## Cnd1 domain-containing protein (evl-14) in Caenorhabditis elegans

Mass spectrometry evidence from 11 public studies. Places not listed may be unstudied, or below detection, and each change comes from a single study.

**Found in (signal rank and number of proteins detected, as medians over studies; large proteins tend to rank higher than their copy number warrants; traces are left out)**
- young adult — #1600 of 5200 (2 studies, 1100 to 2100)
- whole animal — #2300 of 5500 (2 studies, 2100 to 2500)
- gonad — #1800 of 2700 (1 study)
- whole organism — #2900 of 4500 (3 studies, 2100 to 3500)

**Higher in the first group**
- day 6 vs day 0, wild type [insoluble protein aggregates from Caenorhabditis elegans]: 1.6× (n=3)
- ufd-3 mutant vs wild type [whole Caenorhabditis elegans worms]: 1.7× (n=3)
- adult day 12 vs adult day 2, both control RNAi [whole adult Caenorhabditis elegans worms fed E. coli HT115]: 1.7× (n=5)

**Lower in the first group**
- added Sip1 vs no added chaperone [soluble fraction of lysate from non-synchronized hsp-17 deletion Caenorhabditis elegans heated at 37 °C]: quantified only in lysate alone (n=4)
- tif-1A RNAi vs control RNAi at adult day 12 [whole adult Caenorhabditis elegans worms fed E. coli HT115]: 1.5× (n=5)

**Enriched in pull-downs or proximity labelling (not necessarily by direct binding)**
- Sip1 pull-down vs pre-immune serum control, at 37 °C [antiserum co-immunoprecipitations from lysate of mixed-stage Caenorhabditis elegans worms]: quantified only in Sip1 37 °C (n=3)
- Hsp16.2 pull-down vs pre-immune serum control, at 37 °C [antiserum co-immunoprecipitations from lysate of mixed-stage Caenorhabditis elegans worms]: quantified only in Hsp16.2 37 °C (n=3)

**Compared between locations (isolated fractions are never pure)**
- gonad vs intestine, tissue pooled from five worms [Caenorhabditis elegans]: quantified only in gonad, 5 worms (n=4)